# PIK3R4 non-specific serine/threonine protein kinase in Sus scrofa

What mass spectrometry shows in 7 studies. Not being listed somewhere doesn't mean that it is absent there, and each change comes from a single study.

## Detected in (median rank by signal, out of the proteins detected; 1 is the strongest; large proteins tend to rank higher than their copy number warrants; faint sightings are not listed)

• oocytes — #1000 of 1700 (1 study)
• kidney — #2000 of 3300 (1 study)
• cerebral cortex — #2500 of 4600 (1 study)
• caudate nucleus — #2700 of 5100 (1 study)
• granulosa cells — #2700 of 4300 (1 study)
• pancreatic ductal organoids — #3800 of 8300 (1 study)
• anterior pituitary cells — #3500 of 6400 (1 study)
• lung — #3700 of 6100 (1 study)